## At5g24760 (Alcohol dehydrogenase-like 6), Arabidopsis thaliana [Q8LEB2]

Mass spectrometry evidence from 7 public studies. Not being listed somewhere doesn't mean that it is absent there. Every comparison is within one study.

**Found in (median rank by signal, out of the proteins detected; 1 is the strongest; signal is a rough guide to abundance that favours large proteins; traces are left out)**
  root  #3900 of 7100 (4 studies, 3300 to 4300)

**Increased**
  seeds of Arabidopsis thaliana accession Cvi-0 | imbibed (48 h) vs after-ripened seeds, monosomal fraction | 2.2× (n=3)
  seeds of Arabidopsis thaliana accession Cvi-0 vs seeds of Arabidopsis thaliana accession Col-0 | Cvi-0 vs Col-0, imbibed seeds, polysomal fraction | quantified only in Cvi IM poly (n=3)
  Arabidopsis thaliana Col-0 plants | nitrogen starvation vs control with nitrogen | 2× (n=4)
  Arabidopsis thaliana plants | nitrogen starvation vs control with nitrogen, in atg7 knockout | 4× (n=4)
  Arabidopsis thaliana plants | nitrogen starvation vs control with nitrogen, in atg8 nine-gene mutant | 2.1× (n=4)

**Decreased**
  Arabidopsis thaliana suspension cell cultures | phosphate vs phosphite | 2× (n=4)